**BTN2A1 Butyrophilin subfamily 2 member A1 in Homo sapiens [Q7KYR7] (entries 1 to 158 of 316)**

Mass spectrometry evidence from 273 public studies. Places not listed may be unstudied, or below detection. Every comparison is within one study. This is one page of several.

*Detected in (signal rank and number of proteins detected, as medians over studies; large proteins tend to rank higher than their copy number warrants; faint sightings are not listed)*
- urine  #170 of 2100 (4 studies, 110 to 260)
- iPSC-derived cardioids  #1300 of 4600 (1 study)
- cerebrospinal fluid  #750 of 1100 (2 studies, 600 to 910)
- prefrontal cortex  #2400 of 8500 (1 study)
- IMR-90 cells  #2300 of 7500 (1 study)
- bronchoalveolar lavage fluid  #1900 of 4600 (1 study)
- NT2-D1 cells  #2100 of 5000 (1 study)
- granulosa cells  #2200 of 5200 (2 studies)
- sperm  #2500 of 6800 (2 studies, 2500 to 2600)
- temporal artery  #2000 of 4200 (1 study)
- Hs 578T cells  #2400 of 5800 (1 study)
- SaOS-2 cells  #2400 of 5400 (2 studies, 2000 to 2800)
- valve interstitial cells  #2800 of 7600 (1 study)
- iPSC-derived neurons  #2800 of 7500 (2 studies, 970 to 4700)
- induced hepatocytes  #2600 of 5900 (1 study)
- MDA-MB-468 cells  #3100 of 8800 (2 studies, 2900 to 3400)
- occipital artery  #2200 of 4200 (1 study)
- MO3.13 cells  #1900 of 3100 (1 study)
- UPMD2 cells  #1900 of 3200 (1 study)
- AMO-1 cells  #2500 of 5300 (1 study)
- pancreatic islets  #2900 of 6900 (1 study)
- medulloblastoma  #3200 of 8200 (1 study)
- A549 cells (Homo sapiens with Influenza A virus)  #3400 of 8800 (2 studies, 3300 to 3400)
- temporal cortex  #2600 of 5300 (1 study)
- HepG2 cells  #3200 of 7900 (10 studies, middle half 2300 to 4600)
- medulloblastoma tumor  #3300 of 8300 (1 study)
- placenta barrier model  #3000 of 7000 (1 study)
- substantia nigra  #2600 of 5000 (2 studies, 2300 to 2800)
- astrocytes (Homo sapiens with Severe acute respiratory syndrome coronavirus 2)  #2700 of 5600 (1 study)
- astrocytes (Homo sapiens with Human immunodeficiency virus 1 with Severe acute respiratory syndrome coronavirus 2)  #2800 of 5600 (1 study)
- astrocytes  #2800 of 5600 (1 study)
- OVCAR-8 cells  #2900 of 6000 (1 study)
- SK-N-BE(2) cells  #3400 of 7600 (1 study)
- osteosarcoma cells  #3300 of 7100 (1 study)
- cerebral cortex  #3100 of 6200 (2 studies, 2500 to 3700)
- mesenchymal stem cells  #3200 of 6800 (1 study)
- ARPE-19 cells  #3600 of 8300 (1 study)
- MRC-5 cells (Homo sapiens with Simian adenovirus Y25 with Severe acute respiratory syndrome coronavirus 2)  #3100 of 5900 (1 study)
- perirhinal cortex  #2800 of 4900 (1 study)
- NCI-H660 cells  #3900 of 9500 (1 study)
- HFFF-TERT fibroblasts (Homo sapiens with human cytomegalovirus)  #3400 of 7300 (1 study)
- VL-17A cells  #3200 of 6100 (1 study)
- induced neurons  #3600 of 7600 (3 studies, 2800 to 4800)
- CA1 region of hippocampus  #3000 of 5300 (1 study)
- osteoblasts  #3500 of 7100 (1 study)
- coronary artery smooth muscle cells  #2600 of 4000 (1 study)
- MDA-MB-231 cells  #3500 of 6800 (8 studies, middle half 2900 to 4100)
- iPSC-derived retinal pigment epithelium  #3600 of 7600 (1 study)
- Ewing sarcoma cells  #3600 of 7300 (1 study)
- MRC-5 cells  #3300 of 5900 (1 study)
- subcutaneous adipose tissue  #2700 of 3900 (1 study)
- hippocampus  #3100 of 5300 (1 study)
- midbrain organoids  #3400 of 6300 (1 study)
- A673 cells  #3400 of 6300 (1 study)
- Huh7 cells (Homo sapiens with MERS coronavirus)  #3600 of 6900 (1 study)
- entorhinal cortex  #3000 of 4800 (1 study)
- kidney tubular epithelial cells  #4200 of 9200 (1 study)
- dermal fibroblasts  #3300 of 5800 (2 studies, 3200 to 3500)
- Ishikawa cells  #3600 of 6800 (1 study)
- SK-MEL-28 cells  #4600 of 11000 (1 study)
- proximal tubular epithelial cells  #3500 of 6400 (1 study)
- heart  #3000 of 4400 (1 study)
- fibroblasts  #3900 of 7500 (2 studies, 3800 to 4000)
- LNCaP cells  #4200 of 8800 (1 study)
- giant cell tumor of bone cells  #3800 of 7000 (1 study)
- bone marrow mesenchymal stem cells  #3800 of 7100 (1 study)
- blood outgrowth endothelial cells  #4200 of 8300 (1 study)
- aortic smooth muscle cells  #3300 of 5300 (1 study)
- H1299 cells  #4000 of 7500 (2 studies, 3000 to 4900)
- choroid plexus organoids  #3700 of 6300 (1 study)
- HEK293 cells  #4200 of 8100 (8 studies, middle half 3200 to 5300)
- intestinal organoid monolayers (Homo sapiens with microbial community)  #3700 of 6300 (1 study)
- fibroblasts (Homo sapiens with Murine respirovirus)  #4000 of 7300 (1 study)
- frontal cortex  #3500 of 5500 (2 studies, 2400 to 4500)
- Jurkat cells  #4100 of 7500 (1 study)
- cardiac endothelial cells  #4400 of 8400 (1 study)
- BT-549 cells  #4100 of 7500 (1 study)
- Huh7 cells  #4100 of 7500 (6 studies, 2800 to 5300)
- aortic endothelial cells  #4400 of 8600 (1 study)
- adrenal gland  #3800 of 6300 (1 study)
- DKFZ-BT66 cells  #3600 of 5700 (1 study)
- HFF-1 cells (Homo sapiens with Human betaherpesvirus 5)  #3400 of 5100 (1 study)
- iPSC-derived endothelial cells  #4000 of 6700 (1 study)
- liver spheroids  #3800 of 5900 (1 study)
- Flp-In T-REx 293 cells  #4400 of 8300 (1 study)
- TT cells  #4400 of 8100 (1 study)
- MFM223 and MDA-MB-231 cells  #4100 of 6900 (1 study)
- iPSC-derived cardiomyocytes  #5100 of 11000 (1 study)
- retinal pigment epithelium  #4100 of 7100 (1 study)
- liver endothelial cells  #4600 of 8400 (1 study)
- CD4+ CAR-T cells  #3500 of 5100 (1 study)
- HMC3 cells  #4500 of 8200 (1 study)
- monocyte-derived macrophages  #3800 of 5800 (5 studies, 2500 to 4000)
- cultured adipocytes  #3900 of 6000 (1 study)
- U2OS cells  #4000 of 6400 (2 studies, 2800 to 5300)
- T-REx-293 cells  #4800 of 8900 (1 study)
- PC-3 cells  #4600 of 8300 (2 studies, 4400 to 4900)
- HAP1 cells  #4500 of 7800 (2 studies, 3700 to 5400)
- 1321N1 cells  #5300 of 11000 (1 study)
- SW480 cells  #4300 of 7200 (2 studies, 3200 to 5500)
- heart left ventricle  #4200 of 6800 (2 studies, 3800 to 4600)
- cultured breast cell line  #4300 of 6900 (1 study)
- Huh7 cells (Homo sapiens with SARS coronavirus)  #4200 of 6500 (1 study)
- HCT116 cells  #5400 of 11000 (1 study)
- HFFF-TERT fibroblasts (Homo sapiens with Human betaherpesvirus 5)  #4600 of 7800 (1 study)
- Huh7 cells (Homo sapiens with Severe acute respiratory syndrome coronavirus 2)  #4600 of 7600 (1 study)
- LS180 cells  #5500 of 11000 (1 study)
- pericytes  #4200 of 6500 (1 study)
- HEK293T cells  #4200 of 6300 (9 studies, middle half 3600 to 4500)
- PANC-1 cells  #4700 of 7800 (1 study)
- A549 cells  #4600 of 7500 (7 studies, 3400 to 5400)
- MCF-7 cells  #4600 of 7600 (4 studies, 3200 to 5900)
- pericytes (Homo sapiens with Human immunodeficiency virus 1 with Severe acute respiratory syndrome coronavirus 2)  #4300 of 6500 (1 study)
- pancreatic cancer cells  #4200 of 6300 (1 study)
- DLD-1 cells  #4700 of 7800 (2 studies, 4000 to 5300)
- QBI-293 cells  #4500 of 7000 (1 study)
- kidney  #4300 of 6400 (1 study)
- pericytes (Homo sapiens with Severe acute respiratory syndrome coronavirus 2)  #4300 of 6500 (1 study)
- prostate cancer cells  #5300 of 9600 (1 study)
- BE(2)-C cells  #4600 of 7400 (1 study)
- 293T cells  #4700 of 7600 (1 study)
- hTERT RPE-1 cells  #4800 of 7800 (2 studies, 4700 to 4800)
- lung endothelial cells  #5000 of 8500 (1 study)
- D283 Med cells  #5300 of 9600 (1 study)
- kidney cortex  #4300 of 6200 (1 study)
- thoracic aorta  #4500 of 6800 (1 study)
- microglia  #4600 of 7200 (1 study)
- 293T cells (Homo sapiens with Severe acute respiratory syndrome coronavirus 2)  #4700 of 7600 (1 study)
- cholangiocytes  #4700 of 7500 (1 study)
- MEL202 R625G-DEG cells  #4900 of 7900 (1 study)
- 22Rv1 cells  #4700 of 7300 (1 study)
- A549-hACE2 cells (Homo sapiens with Severe acute respiratory syndrome coronavirus 2)  #4500 of 6700 (1 study)
- NCI-H2030 cells  #4400 of 6500 (2 studies, 3300 to 5500)
- exocrine pancreas  #4500 of 6700 (1 study)
- endothelial colony forming cells  #5000 of 8300 (1 study)
- A549-hACE2 cells  #4500 of 6700 (1 study)
- hepatic stellate cells  #4400 of 6400 (1 study)
- brain endothelial cells  #5100 of 8500 (1 study)
- kidney endothelial cells  #5100 of 8500 (1 study)
- OECM-1 cells  #4500 of 6700 (1 study)
- MIA PaCa-2 cells  #4900 of 7800 (2 studies, 4600 to 5200)
- colon organoids  #4600 of 6800 (1 study)
- metastatic pancreatic ductal adenocarcinoma tumor  #4600 of 7000 (1 study)
- Ramos cells  #4600 of 6600 (1 study)
- HUVEC  #5200 of 8500 (1 study)
- SNU-C5 cells (Homo sapiens with Escherichia coli)  #5400 of 9100 (1 study)
- SNU-C5 cells  #5100 of 8000 (1 study)
- HT-1080 cells  #5400 of 8900 (1 study)
- LM2 cells  #5000 of 7400 (1 study)
- lung  #5400 of 8800 (1 study)
- MAST109 cells  #5400 of 8700 (1 study)
- LPS141 cells  #5300 of 8200 (1 study)
- cultured cancer cells  #5300 of 8300 (1 study)
- MV4-11 cells  #5100 of 7400 (1 study)
- OV231 cells  #5000 of 7200 (1 study)
- induced pluripotent stem cells  #5300 of 8000 (3 studies, 3200 to 5600)
- SW620 cells  #5300 of 7900 (1 study)
- SH-SY5Y cells  #5800 of 9400 (5 studies, 5100 to 6700)